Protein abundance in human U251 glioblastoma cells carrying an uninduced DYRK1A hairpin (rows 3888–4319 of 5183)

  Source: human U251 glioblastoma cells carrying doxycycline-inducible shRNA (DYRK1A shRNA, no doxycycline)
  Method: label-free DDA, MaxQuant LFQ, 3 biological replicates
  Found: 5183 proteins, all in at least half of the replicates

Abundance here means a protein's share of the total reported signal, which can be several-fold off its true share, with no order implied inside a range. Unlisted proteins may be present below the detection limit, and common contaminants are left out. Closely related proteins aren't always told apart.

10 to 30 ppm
  ACTN4 [K7EJH8]
  AFG2B, ATPase family gene 2 protein homolog B [Q9BVQ7]
  AGPAT5, 1-acyl-sn-glycerol-3-phosphate acyltransferase epsilon [Q9NUQ2]
  AKAP8L, A-kinase anchor protein 8-like [Q9ULX6]
  ALG1, Chitobiosyldiphosphodolichol beta-mannosyltransferase [Q9BT22]
  ANAPC5, Anaphase-promoting complex subunit 5 [Q9UJX4]
  ANO6, Anoctamin-6 [Q4KMQ2]
  ARAP3, Arf-GAP with Rho-GAP domain, ANK repeat and PH domain-containing protein 3 [Q8WWN8]
  ARHGEF12, Rho guanine nucleotide exchange factor 12 [Q9NZN5]
  ARHGEF40, Rho guanine nucleotide exchange factor 40 [Q8TER5]
  ARMH3, Armadillo-like helical domain-containing protein 3 [Q5T2E6]
  ARRDC1, Arrestin domain-containing protein 1 [Q8N5I2]
  ARSA, Arylsulfatase A [P15289]
  ATPAF1, ATP synthase mitochondrial F1 complex assembly factor 1 [Q5TC12]
  ATRN, Attractin [O75882]
  AURKB, Aurora kinase B [Q96GD4]
  BCL9L, B-cell CLL/lymphoma 9-like protein [Q86UU0]
  BECN1, Beclin-1 [Q14457]
  BRAF, Serine/threonine-protein kinase B-raf [P15056]
  BUD23, 18S rRNA (guanine-N(7))-methyltransferase [O43709]
  C17orf75, Protein Njmu-R1 [Q9HAS0]
  C8orf33, UPF0488 protein C8orf33 [Q9H7E9]
  CASP1, Caspase-1 [P29466]
  CAVIN2, Caveolae-associated protein 2 [O95810]
  CCDC80, Coiled-coil domain-containing protein 80 [Q76M96]
  CDC27, Cell division cycle protein 27 homolog [P30260]
  CDIPT, CDP-diacylglycerol--inositol 3-phosphatidyltransferase [O14735]
  CDK9, Cyclin-dependent kinase 9 [P50750]
  CDKN2AIPNL, CDKN2AIP N-terminal-like protein [Q96HQ2]
  CKS1B, Cyclin-dependent kinases regulatory subunit 1 [P61024]
  CKS2, Cyclin-dependent kinases regulatory subunit 2 [P33552]
  CLCN3, H(+)/Cl(-) exchange transporter 3 [P51790]
  CLN3, Battenin [Q13286]
  CLN5, Bis(monoacylglycero)phosphate synthase CLN5 [O75503]
  CLN6, Ceroid-lipofuscinosis neuronal protein 6 [Q9NWW5]
  CMC2, COX assembly mitochondrial protein 2 homolog [Q9NRP2]
  CNPY4, Protein canopy homolog 4 [Q8N129]
  COG6, Conserved oligomeric Golgi complex subunit 6 [Q9Y2V7]
  COG7, Conserved oligomeric Golgi complex subunit 7 [P83436]
  CP, Ceruloplasmin [P00450]
  CRELD2, Protein disulfide isomerase CRELD2 [Q6UXH1]
  CRNKL1, Crooked neck-like protein 1 [Q9BZJ0]
  CRYBG3, Very large A-kinase anchor protein [Q68DQ2]
  CRYZL1, Quinone oxidoreductase-like protein 1 [O95825]
  CTBS, Di-N-acetylchitobiase [Q01459]
  CWC27, Spliceosome-associated protein CWC27 homolog [Q6UX04]
  DAPK3, Death-associated protein kinase 3 [O43293]
  DERL2, Derlin-2 [Q9GZP9]
  DPCD, Protein DPCD [Q9BVM2]
  DPF2, Zinc finger protein ubi-d4 [Q92785]
  DPP8, Dipeptidyl peptidase 8 [Q6V1X1]
  DPY19L1, Protein C-mannosyl-transferase DPY19L1 [Q2PZI1]
  EIF2D, Eukaryotic translation initiation factor 2D [P41214]
  ELP5, Elongator complex protein 5 [Q8TE02]
  ENO3, Beta-enolase [P13929]
  ERF, ETS domain-containing transcription factor ERF [P50548]
  EXOC6, Exocyst complex component 6 [Q8TAG9]
  FAT1, Protocadherin Fat 1 [Q14517]
  FNBP1, Formin-binding protein 1 [Q96RU3]
  FOXRED1, FAD-dependent oxidoreductase domain-containing protein 1 [Q96CU9]
  FSTL1, Follistatin-related protein 1 [Q12841]
  FXN, Frataxin, mitochondrial [Q16595]
  FZD6, Frizzled-6 [O60353]
  GGA3, ADP-ribosylation factor-binding protein GGA3 [Q9NZ52]
  GINS1, DNA replication complex GINS protein PSF1 [Q14691]
  GNL2, Nucleolar GTP-binding protein 2 [Q13823]
  GNL3L, Guanine nucleotide-binding protein-like 3-like protein [Q9NVN8]
  GNPAT, Dihydroxyacetone phosphate acyltransferase [O15228]
  GPHN, Gephyrin [Q9NQX3]
  GTF2B, Transcription initiation factor IIB [Q00403]
  GTF3C2, General transcription factor 3C polypeptide 2 [Q8WUA4]
  GULP1, PTB domain-containing engulfment adapter protein 1 [Q9UBP9]
  H0YC42, Tumor protein D52
  HIGD2A, HIG1 domain family member 2A, mitochondrial [Q9BW72]
  HLA-F, HLA class I histocompatibility antigen, alpha chain F [P30511]
  IPO13, Importin-13 [O94829]
  IRF3, Interferon regulatory factor 3 [Q14653]
  KAT7, Histone acetyltransferase KAT7 [O95251]
  KIAA1217, Sickle tail protein homolog [Q5T5P2]
  KIRREL1, Kin of IRRE-like protein 1 [Q96J84]
  KLHDC4, Kelch domain-containing protein 4 [Q8TBB5]
  LARP6, La-related protein 6 [Q9BRS8]
  LEO1, RNA polymerase-associated protein LEO1 [Q8WVC0]
  LRRC1, Leucine-rich repeat-containing protein 1 [Q9BTT6]
  LRRC57, Leucine-rich repeat-containing protein 57 [Q8N9N7]
  LTBP3, Latent-transforming growth factor beta-binding protein 3 [Q9NS15]
  LYPD1, Ly6/PLAUR domain-containing protein 1 [Q8N2G4]
  MACROD1, ADP-ribose glycohydrolase MACROD1 [Q9BQ69]
  MAEA, E3 ubiquitin-protein transferase MAEA [Q7L5Y9]
  MAPK7, Mitogen-activated protein kinase 7 [Q13164]
  MAPK9, Mitogen-activated protein kinase 9 [P45984]
  MAPRE3, Microtubule-associated protein RP/EB family member 3 [Q9UPY8]
  MBD2, Methyl-CpG-binding domain protein 2 [Q9UBB5]
  MED16, Mediator of RNA polymerase II transcription subunit 16 [Q9Y2X0]
  MED27, Mediator of RNA polymerase II transcription subunit 27 [Q6P2C8]
  MED29, Mediator of RNA polymerase II transcription subunit 29 [Q9NX70]
  MEPCE, 7SK snRNA methylphosphate capping enzyme [Q7L2J0]
  METTL1, tRNA (guanine-N(7)-)-methyltransferase [Q9UBP6]
  METTL26, Methyltransferase-like 26 [Q96S19]
  METTL3, N(6)-adenosine-methyltransferase catalytic subunit METTL3 [Q86U44]
  MFN1, Mitofusin-1 [Q8IWA4]
  MICALL2, MICAL-like protein 2 [Q8IY33]
  MLLT11, Protein AF1q [Q13015]
  MLST8, Target of rapamycin complex subunit LST8 [Q9BVC4]
  MPZL1, Myelin protein zero-like protein 1 [O95297]
  MROH1, Maestro heat-like repeat-containing protein family member 1 [Q8NDA8]
  MRPL32, Large ribosomal subunit protein bL32m [Q9BYC8]
  MRPL40, Large ribosomal subunit protein mL40 [Q9NQ50]
  MRPS12, Small ribosomal subunit protein uS12m [O15235]
  MRRF, Ribosome-recycling factor, mitochondrial [Q96E11]
  MSH3, DNA mismatch repair protein Msh3 [P20585]
  MSMO1, Methylsterol monooxygenase 1 [Q15800]
  MTA1, Metastasis-associated protein MTA1 [Q13330]
  MYL6B, Myosin light chain 6B [P14649]
  NFKB1, Nuclear factor NF-kappa-B p105 subunit [P19838]
  NID1, Nidogen-1 [P14543]
  NMI, N-myc-interactor [Q13287]
  NOS1AP, Carboxyl-terminal PDZ ligand of neuronal nitric oxide synthase protein [O75052]
  NSRP1, Nuclear speckle splicing regulatory protein 1 [Q9H0G5]
  NT5C3A, Cytosolic 5'-nucleotidase 3A [Q9H0P0]
  NT5C3B, 7-methylguanosine phosphate-specific 5'-nucleotidase [Q969T7]
  NUMBL, Numb-like protein [Q9Y6R0]
  ORC2, Origin recognition complex subunit 2 [Q13416]
  ORC4, Origin recognition complex subunit 4 [O43929]
  OSBPL11, Oxysterol-binding protein-related protein 11 [Q9BXB4]
  OXR1, Oxidation resistance protein 1 [Q8N573]
  PEX5, Peroxisomal targeting signal 1 receptor [P50542]
  PFKFB4, 6-phosphofructo-2-kinase/fructose-2,6-bisphosphatase 4 [Q16877]
  PGPEP1, Pyroglutamyl-peptidase 1 [Q9NXJ5]
  PIEZO1, Piezo-type mechanosensitive ion channel component 1 [Q92508]
  PLCD3, 1-phosphatidylinositol 4,5-bisphosphate phosphodiesterase delta-3 [Q8N3E9]
  POLR1B, DNA-directed RNA polymerase I subunit RPA2 [Q9H9Y6]
  POLR1G, DNA-directed RNA polymerase I subunit RPA34 [O15446]
  PPIP5K2, Inositol hexakisphosphate and diphosphoinositol-pentakisphosphate kinase 2 [O43314]
  PPP2CB, Serine/threonine-protein phosphatase 2A catalytic subunit beta isoform [P62714]
  PPP4R3B, Serine/threonine-protein phosphatase 4 regulatory subunit 3B [Q5MIZ7]
  PRCC, Proline-rich protein PRCC [Q92733]
  PRKAB1, 5'-AMP-activated protein kinase subunit beta-1 [Q9Y478]
  PRMT3, Protein arginine N-methyltransferase 3 [O60678]
  PTPRK, Receptor-type tyrosine-protein phosphatase kappa [Q15262]
  PUDP, Pseudouridine-5'-phosphatase [Q08623]
  RAB24, Ras-related protein Rab-24 [Q969Q5]
  RABEPK, Rab9 effector protein with kelch motifs [Q7Z6M1]
  RALB, Ras-related protein Ral-B [P11234]
  RARS2, Probable arginine--tRNA ligase, mitochondrial [Q5T160]
  RETREG3, Reticulophagy regulator 3 [Q86VR2]
  RIDA, 2-iminobutanoate/2-iminopropanoate deaminase [P52758]
  RING1, E3 ubiquitin-protein ligase RING1 [Q06587]
  RNF123, E3 ubiquitin-protein ligase RNF123 [Q5XPI4]
  RNF14, E3 ubiquitin-protein ligase RNF14 [Q9UBS8]
  RNF181, E3 ubiquitin-protein ligase RNF181 [Q9P0P0]
  RPS6KB1, Ribosomal protein S6 kinase beta-1 [P23443]
  RTF2, Replication termination factor 2 [Q9BY42]
  RTL8C/RTL8B, Retrotransposon Gag-like protein 8C [A6ZKI3]
  SARS2, Serine--tRNA ligase, mitochondrial [Q9NP81]
  SCAP, Sterol regulatory element-binding protein cleavage-activating protein [Q12770]
  SCLY, Selenocysteine lyase [Q96I15]
  SCUBE3, Signal peptide, CUB and EGF-like domain-containing protein 3 [Q8IX30]
  SDC2, Syndecan-2 [P34741]
  SDSL, Serine dehydratase-like [Q96GA7]
  SEMA4B, Semaphorin-4B [Q9NPR2]
  SESN3, Sestrin-3 [P58005]
  SIRT2, NAD-dependent protein deacetylase sirtuin-2 [Q8IXJ6]
  SLC37A4, Glucose-6-phosphate exchanger SLC37A4 [O43826]
  SLC38A7, Sodium-coupled neutral amino acid transporter 7 [Q9NVC3]
  SLC41A3, Solute carrier family 41 member 3 [Q96GZ6]
  SLC5A6, Sodium-dependent multivitamin transporter [Q9Y289]
  SLMAP, Sarcolemmal membrane-associated protein [Q14BN4]
  SMAP1, Stromal membrane-associated protein 1 [Q8IYB5]
  SMARCD1, SWI/SNF-related matrix-associated actin-dependent regulator of chromatin subfamily D member 1 [Q96GM5]
  SORBS1, Sorbin and SH3 domain-containing protein 1 [Q9BX66]
  SPTLC2, Serine palmitoyltransferase 2 [O15270]
  STRIP1, Striatin-interacting protein 1 [Q5VSL9]
  STX10, Syntaxin-10 [O60499]
  STX17, Syntaxin-17 [P56962]
  STX6, Syntaxin-6 [O43752]
  SYNRG, Synergin gamma [Q9UMZ2]
  TDRD7, Tudor domain-containing protein 7 [Q8NHU6]
  TGFB1I1, Transforming growth factor beta-1-induced transcript 1 protein [O43294]
  TGOLN2, Trans-Golgi network integral membrane protein 2 [O43493]
  THOC7, THO complex subunit 7 [Q6I9Y2]
  TIMM17B, Mitochondrial import inner membrane translocase subunit Tim17-B [O60830]
  TIMMDC1, Complex I assembly factor TIMMDC1, mitochondrial [Q9NPL8]
  TIMP1, Metalloproteinase inhibitor 1 [P01033]
  TMEM167A, Protein kish-A [Q8TBQ9]
  TMEM192, Transmembrane protein 192 [Q8IY95]
  TMEM222, Transmembrane protein 222 [Q9H0R3]
  TMT1B, Thiol S-methyltransferase TMT1B [Q6UX53]
  TMUB1, Transmembrane and ubiquitin-like domain-containing protein 1 [Q9BVT8]
  TMX4, Thioredoxin-related transmembrane protein 4 [Q9H1E5]
  TNIK, TRAF2 and NCK-interacting protein kinase [Q9UKE5]
  TRAPPC12, Trafficking protein particle complex subunit 12 [Q8WVT3]
  TRAPPC8, Trafficking protein particle complex subunit 8 [Q9Y2L5]
  TRAPPC9, Trafficking protein particle complex subunit 9 [Q96Q05]
  TREX1, Three-prime repair exonuclease 1 [Q9NSU2]
  TRMT1L, tRNA (guanine(27)-N(2))-dimethyltransferase [Q7Z2T5]
  TRMT61A, tRNA (adenine(58)-N(1))-methyltransferase catalytic subunit TRMT61A [Q96FX7]
  TSC22D4, TSC22 domain family protein 4 [Q9Y3Q8]
  TSEN34, tRNA-splicing endonuclease subunit Sen34 [Q9BSV6]
  TXNDC15, Thioredoxin domain-containing protein 15 [Q96J42]
  UBE2Q1, Ubiquitin-conjugating enzyme E2 Q1 [Q7Z7E8]
  UBP1, Upstream-binding protein 1 [Q9NZI7]
  UCKL1, Uridine-cytidine kinase-like 1 [Q9NWZ5]
  USP16, Ubiquitin carboxyl-terminal hydrolase 16 [Q9Y5T5]
  VWA8, von Willebrand factor A domain-containing protein 8 [A3KMH1]
  WASH3P/WASH2P/WASHC1, Putative WAS protein family homolog 3 [C4AMC7]
  WDR48, WD repeat-containing protein 48 [Q8TAF3]
  WDR6, tRNA (34-2'-O)-methyltransferase regulator WDR6 [Q9NNW5]
  WDR74, WD repeat-containing protein 74 [Q6RFH5]
  WTAP, Pre-mRNA-splicing regulator WTAP [Q15007]
  YIF1A, Protein YIF1A [O95070]
  ZFP36L2, mRNA decay activator protein ZFP36L2 [P47974]
  ZFP91, E3 ubiquitin-protein ligase ZFP91 [Q96JP5]

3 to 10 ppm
  AATF, Protein AATF [Q9NY61]
  ADARB1, Double-stranded RNA-specific editase 1 [P78563]
  AKR1B10, Aldo-keto reductase family 1 member B10 [O60218]
  ALAS1, 5-aminolevulinate synthase, non-specific, mitochondrial [P13196]
  ALG9, Alpha-1,2-mannosyltransferase ALG9 [Q9H6U8]
  AMFR, E3 ubiquitin-protein ligase AMFR [Q9UKV5]
  ANAPC4, Anaphase-promoting complex subunit 4 [Q9UJX5]
  ANKHD1, Ankyrin repeat and KH domain-containing protein 1 [Q8IWZ3]
  ANKRD52, Serine/threonine-protein phosphatase 6 regulatory ankyrin repeat subunit C [Q8NB46]
  APBB2, Amyloid beta precursor protein binding family B member 2 [Q92870]
  ARHGAP12, Rho GTPase-activating protein 12 [Q8IWW6]
  ARHGAP26, Rho GTPase-activating protein 26 [Q9UNA1]
  ARID1B, AT-rich interactive domain-containing protein 1B [Q8NFD5]
  ARL6IP4, ADP-ribosylation factor-like protein 6-interacting protein 4 [Q66PJ3]
  ARMC8, Armadillo repeat-containing protein 8 [Q8IUR7]
  ASF1B, Histone chaperone ASF1B [Q9NVP2]
  ATE1, Arginyl-tRNA--protein transferase 1 [O95260]
  BABAM2, BRISC and BRCA1-A complex member 2 [Q9NXR7]
  BAD, Bcl2-associated agonist of cell death [Q92934]
  BCAR3, Breast cancer anti-estrogen resistance protein 3 [O75815]
  BCKDK, Branched-chain alpha-ketoacid dehydrogenase kinase [O14874]
  BCS1L, Mitochondrial chaperone BCS1 [Q9Y276]
  BIRC2, Baculoviral IAP repeat-containing protein 2 [Q13490]
  BLOC1S2, Biogenesis of lysosome-related organelles complex 1 subunit 2 [Q6QNY1]
  BNIP2, BCL2/adenovirus E1B 19 kDa protein-interacting protein 2 [Q12982]
  BORCS6, BLOC-1-related complex subunit 6 [Q96GS4]
  BORCS7, BLOC-1-related complex subunit 7 [Q96B45]
  BPHL, Serine hydrolase BPHL [Q86WA6]
  BRD3, Bromodomain-containing protein 3 [Q15059]
  BSDC1, BSD domain-containing protein 1 [Q9NW68]
  BUB1B, Mitotic checkpoint serine/threonine-protein kinase BUB1 beta [O60566]
  C6orf120, UPF0669 protein C6orf120 [Q7Z4R8]
  CASP7, Caspase-7 [P55210]
  CCDC12, Coiled-coil domain-containing protein 12 [Q8WUD4]
  CCDC25, Coiled-coil domain-containing protein 25 [Q86WR0]
  CCDC51, Mitochondrial potassium channel [Q96ER9]
  CCDC90B, Coiled-coil domain-containing protein 90B, mitochondrial [Q9GZT6]
  CDK16, Cyclin-dependent kinase 16 [Q00536]
  CFI, Complement factor I [P05156]
  CHST14, Carbohydrate sulfotransferase 14 [Q8NCH0]
  CIAO2A, Cytosolic iron-sulfur assembly component 2A [Q9H5X1]
  CMC1, COX assembly mitochondrial protein homolog [Q7Z7K0]
  CMSS1, Protein CMSS1 [Q9BQ75]
  CNRIP1, CB1 cannabinoid receptor-interacting protein 1 [Q96F85]
  COPRS, Coordinator of PRMT5 and differentiation stimulator [Q9NQ92]
  CPSF4, Cleavage and polyadenylation specificity factor subunit 4 [O95639]
  CTTNBP2NL, CTTNBP2 N-terminal-like protein [Q9P2B4]
  CUX1, Homeobox protein cut-like 1 [P39880]
  CXorf38, Uncharacterized protein CXorf38 [Q8TB03]
  DDX10, Probable ATP-dependent RNA helicase DDX10 [Q13206]
  DHPS, Deoxyhypusine synthase [P49366]
  DHX32, Putative pre-mRNA-splicing factor ATP-dependent RNA helicase DHX32 [Q7L7V1]
  DNTTIP2, Deoxynucleotidyltransferase terminal-interacting protein 2 [Q5QJE6]
  DVL2, Segment polarity protein dishevelled homolog DVL-2 [O14641]
  EDEM3, ER degradation-enhancing alpha-mannosidase-like protein 3 [Q9BZQ6]
  ELP6, Elongator complex protein 6 [Q0PNE2]
  EMC10, ER membrane protein complex subunit 10 [Q5UCC4]
  EPB41L1, Band 4.1-like protein 1 [Q9H4G0]
  FAM120B, Constitutive coactivator of peroxisome proliferator-activated receptor gamma [Q96EK7]
  FAM120C, Constitutive coactivator of PPAR-gamma-like protein 2 [Q9NX05]
  FGF2, Fibroblast growth factor 2 [P09038]
  FOXK2, Forkhead box protein K2 [Q01167]
  GABARAP, Gamma-aminobutyric acid receptor-associated protein [O95166]
  GALNT10, Polypeptide N-acetylgalactosaminyltransferase 10 [Q86SR1]
  GCA, Grancalcin [P28676]
  GCDH, Glutaryl-CoA dehydrogenase, mitochondrial [Q92947]
  GLMN, Glomulin [Q92990]
  GMPR, GMP reductase 1 [P36959]
  HAUS5, HAUS augmin-like complex subunit 5 [O94927]
  HERC2, E3 ubiquitin-protein ligase HERC2 [O95714]
  HIF1AN, Hypoxia-inducible factor 1-alpha inhibitor [Q9NWT6]
  HINT3, Adenosine 5'-monophosphoramidase HINT3 [Q9NQE9]
  HMG20A, High mobility group protein 20A [Q9NP66]
  HPS3, BLOC-2 complex member HPS3 [Q969F9]
  IFI35, Interferon-induced 35 kDa protein [P80217]
  IFT122, Intraflagellar transport protein 122 homolog [Q9HBG6]
  IFT22, Intraflagellar transport protein 22 homolog [Q9H7X7]
  INPP5F, Phosphatidylinositide phosphatase SAC2 [Q9Y2H2]
  INTS6, Integrator complex subunit 6 [Q9UL03]
  INTS7, Integrator complex subunit 7 [Q9NVH2]
  ITFG1, T-cell immunomodulatory protein [Q8TB96]
  ITGA2, Integrin alpha-2 [P17301]
  JUP, Junction plakoglobin [P14923]
  LGALSL, Galectin-related protein [Q3ZCW2]
  LHPP, Phospholysine phosphohistidine inorganic pyrophosphate phosphatase [Q9H008]
  LONP2, Lon protease homolog 2, peroxisomal [Q86WA8]
  LSM1, U6 snRNA-associated Sm-like protein LSm1 [O15116]
  MAGED1, Melanoma-associated antigen D1 [Q9Y5V3]
  MAP3K7, Mitogen-activated protein kinase kinase kinase 7 [O43318]
  MAPKAPK3, MAP kinase-activated protein kinase 3 [Q16644]
  MBD3, Methyl-CpG-binding domain protein 3 [O95983]
  MECR, Enoyl-[acyl-carrier-protein] reductase, mitochondrial [Q9BV79]
  MED12, Mediator of RNA polymerase II transcription subunit 12 [Q93074]
  MGME1, Mitochondrial genome maintenance exonuclease 1 [Q9BQP7]
  MLH1, DNA mismatch repair protein Mlh1 [P40692]
  MORF4L2, Mortality factor 4-like protein 2 [Q15014]
  MRPL28, Large ribosomal subunit protein bL28m [Q13084]
  MRPL33, Large ribosomal subunit protein bL33m [O75394]
  MRPL41, Large ribosomal subunit protein mL41 [Q8IXM3]
  MRPS18A, Large ribosomal subunit protein mL66 [Q9NVS2]
  MTMR12, Myotubularin-related protein 12 [Q9C0I1]
  MVK, Mevalonate kinase [Q03426]
  MZT1, Mitotic-spindle organizing protein 1 [Q08AG7]
  N4BP1, NEDD4-binding protein 1 [O75113]
  NAT14, Probable N-acetyltransferase 14 [Q8WUY8]
  NECTIN3, Nectin-3 [Q9NQS3]
  NELFE, Negative elongation factor E [P18615]
  NFKB2, Nuclear factor NF-kappa-B p100 subunit [Q00653]
  NFKBIB, NF-kappa-B inhibitor beta [Q15653]
  NISCH, Nischarin [Q9Y2I1]
  NOA1, Nitric oxide-associated protein 1 [Q8NC60]
  NOP10, H/ACA ribonucleoprotein complex subunit 3 [Q9NPE3]
  NOVA2, RNA-binding protein Nova-2 [Q9UNW9]
  NRM, Nurim [Q8IXM6]
  NSMCE3, Non-structural maintenance of chromosomes element 3 homolog [Q96MG7]
  NTPCR, Cancer-related nucleoside-triphosphatase [Q9BSD7]
  NUDT15, Nucleotide triphosphate diphosphatase NUDT15 [Q9NV35]
  NUMB, Protein numb homolog [P49757]
  ORC3, Origin recognition complex subunit 3 [Q9UBD5]
  P3H3, Prolyl 3-hydroxylase 3 [Q8IVL6]
  PARP12, Protein mono-ADP-ribosyltransferase PARP12 [Q9H0J9]
  PBX1, Pre-B-cell leukemia transcription factor 1 [P40424]
  PCLAF, PCNA-associated factor [Q15004]
  PCYOX1L, Prenylcysteine oxidase 1-like [Q8NBM8]
  PDLIM2, PDZ and LIM domain protein 2 [Q96JY6]
  PDXP, Chronophin [Q96GD0]
  PHKA2, Phosphorylase b kinase regulatory subunit alpha, liver isoform [P46019]
  PIP5K1A, Phosphatidylinositol 4-phosphate 5-kinase type-1 alpha [Q99755]
  PKP2, Plakophilin-2 [Q99959]
  PLEKHF1, Pleckstrin homology domain-containing family F member 1 [Q96S99]
  PLEKHG1, Pleckstrin homology domain-containing family G member 1 [Q9ULL1]
  PNKD, Probable thioesterase PNKD [Q8N490]
  POGLUT1, Protein O-glucosyltransferase 1 [Q8NBL1]
  POLD3, DNA polymerase delta subunit 3 [Q15054]
  PPHLN1, Periphilin-1 [Q8NEY8]
  PRMT7, Protein arginine N-methyltransferase 7 [Q9NVM4]
  PRPF39, Pre-mRNA-processing factor 39 [Q86UA1]
  PTPMT1, Phosphatidylglycerophosphatase and protein-tyrosine phosphatase 1 [Q8WUK0]
  PTPRB, Receptor-type tyrosine-protein phosphatase beta [P23467]
  PUM2, Pumilio homolog 2 [Q8TB72]
  RAB43, Ras-related protein Rab-43 [Q86YS6]
  RALBP1, RalA-binding protein 1 [Q15311]
  RALGAPB, Ral GTPase-activating protein subunit beta [Q86X10]
  RBM34, RNA-binding protein 34 [P42696]
  RBMS1, RNA-binding motif, single-stranded-interacting protein 1 [P29558]
  RFK, Riboflavin kinase [Q969G6]
  RIOX2, Ribosomal oxygenase 2 [Q8IUF8]
  RIPK2, Receptor-interacting serine/threonine-protein kinase 2 [O43353]
  RNASEH2B, Ribonuclease H2 subunit B [Q5TBB1]
  RPP40, Ribonuclease P protein subunit p40 [O75818]
  RPS6KA4, Ribosomal protein S6 kinase alpha-4 [O75676]
  RRP7A, Ribosomal RNA-processing protein 7 homolog A [Q9Y3A4]
  SBF1, Myotubularin-related protein 5 [O95248]
  SELENOS, Selenoprotein S [Q9BQE4]
  SEMA3A, Semaphorin-3A [Q14563]
  SLC1A4, Neutral amino acid transporter A [P43007]
  SLC25A22, Mitochondrial glutamate carrier 1 [Q9H936]
  SLC26A6, Solute carrier family 26 member 6 [Q9BXS9]
  SLC39A1, Zinc transporter ZIP1 [Q9NY26]
  SMAD5, Mothers against decapentaplegic homolog 5 [Q99717]
  SMAP2, Stromal membrane-associated protein 2 [Q8WU79]
  SMDT1, Essential MCU regulator, mitochondrial [Q9H4I9]
  SMG1, Serine/threonine-protein kinase SMG1 [Q96Q15]
  SMG6, Telomerase-binding protein EST1A [Q86US8]
  SORL1, Sortilin-related receptor [Q92673]
  SP100, Nuclear autoantigen Sp-100 [P23497]
  SPAG1, Sperm-associated antigen 1 [Q07617]
  SPEN, Msx2-interacting protein [Q96T58]
  SQLE, Squalene monooxygenase [Q14534]
  SVIP, Small VCP/p97-interacting protein [Q8NHG7]
  SZRD1, SUZ RNA-binding domain-containing [Q7Z422]
  TACC3, Transforming acidic coiled-coil-containing protein 3 [Q9Y6A5]
  TAF6, Transcription initiation factor TFIID subunit 6 [P49848]
  TANC1, Protein TANC1 [Q9C0D5]
  TBC1D17, TBC1 domain family member 17 [Q9HA65]
  TBCC, Tubulin-specific chaperone C [Q15814]
  TERF2, Telomeric repeat-binding factor 2 [Q15554]
  TEX2, Testis-expressed protein 2 [Q8IWB9]
  THADA, tRNA (32-2'-O)-methyltransferase regulator THADA [Q6YHU6]
  TJAP1, Tight junction-associated protein 1 [Q5JTD0]
  TMBIM6, Bax inhibitor 1 [P55061]
  TMEM161A, Transmembrane protein 161A [Q9NX61]
  TMEM41B, Transmembrane protein 41B [Q5BJD5]
  TMEM9, Proton-transporting V-type ATPase complex assembly regulator TMEM9 [Q9P0T7]
  TMTC3, Protein O-mannosyl-transferase TMTC3 [Q6ZXV5]
  TRAF6, TNF receptor-associated factor 6 [Q9Y4K3]
  TRAPPC11, Trafficking protein particle complex subunit 11 [Q7Z392]
  TRAPPC4, Trafficking protein particle complex subunit 4 [Q9Y296]
  TRIM22, E3 ubiquitin-protein ligase TRIM22 [Q8IYM9]
  TRIM33, E3 ubiquitin-protein ligase TRIM33 [Q9UPN9]
  TSC2, Tuberin [P49815]
  TSPAN15, Tetraspanin-15 [O95858]
  TSPAN6, Tetraspanin-6 [O43657]
  TTC17, Tetratricopeptide repeat protein 17 [Q96AE7]
  TTI1, TELO2-interacting protein 1 homolog [O43156]
  TWSG1, Twisted gastrulation protein homolog 1 [Q9GZX9]
  UBR7, Putative E3 ubiquitin-protein ligase UBR7 [Q8N806]
  UGGT2, UDP-glucose:glycoprotein glucosyltransferase 2 [Q9NYU1]
  UHRF2, E3 ubiquitin-protein ligase UHRF2 [Q96PU4]
  UQCC2, Ubiquinol-cytochrome c reductase complex assembly factor 2 [Q9BRT2]
  USP25, Ubiquitin carboxyl-terminal hydrolase 25 [Q9UHP3]
  USP28, Ubiquitin carboxyl-terminal hydrolase 28 [Q96RU2]
  VCAM1, Vascular cell adhesion protein 1 [P19320]
  VPS8, Vacuolar protein sorting-associated protein 8 homolog [Q8N3P4]
  WASHC3, WASH complex subunit 3 [Q9Y3C0]
  WDR35, WD repeat-containing protein 35 [Q9P2L0]
  WIZ, Protein Wiz [O95785]
  WRAP53, Telomerase Cajal body protein 1 [Q9BUR4]
  XIAP, E3 ubiquitin-protein ligase XIAP [P98170]
  YEATS4, YEATS domain-containing protein 4 [O95619]
  ZER1, Protein zer-1 homolog [Q7Z7L7]
  ZFAND1, AN1-type zinc finger protein 1 [Q8TCF1]
  ZFPL1, Zinc finger protein-like 1 [O95159]
  ZFTRAF1, Zinc finger TRAF-type-containing protein 1 [P0DTL6]
  ZFYVE16, Zinc finger FYVE domain-containing protein 16 [Q7Z3T8]
  ZMIZ1, Zinc finger MIZ domain-containing protein 1 [Q9ULJ6]
  ZMYM3, Zinc finger MYM-type protein 3 [Q14202]
  ZNF148, Zinc finger protein 148 [Q9UQR1]
  ZNF428, Zinc finger protein 428 [Q96B54]